== LOC103636567 – Chaperone protein ClpB3 chloroplastic, Zea mays [A0A1D6K5Y7] ==

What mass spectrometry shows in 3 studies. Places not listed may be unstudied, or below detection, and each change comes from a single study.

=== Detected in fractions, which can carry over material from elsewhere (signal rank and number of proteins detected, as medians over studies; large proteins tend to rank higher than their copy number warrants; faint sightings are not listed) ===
  leaf, depleted of abundant proteins  #470 of 2100 (1 study)

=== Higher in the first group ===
  mature embryo vs immature embryo, in mature zygotic embryos of maize Tuxpeño VS-535 vs immature zygotic embryos of maize Tuxpeño VS-535: quantified only in Mature embryo (n=3)

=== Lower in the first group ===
  low nitrogen (10% N) vs high nitrogen (100% N), in leaves of popcorn inbred line L80 (low nitrogen use efficiency) at V6 stage: 1.8× (n=3)
  drought (10 days) vs well-watered, in inbred B73, in RuBisCO-depleted leaf extracts of maize inbred B73: 1.8× (n=3)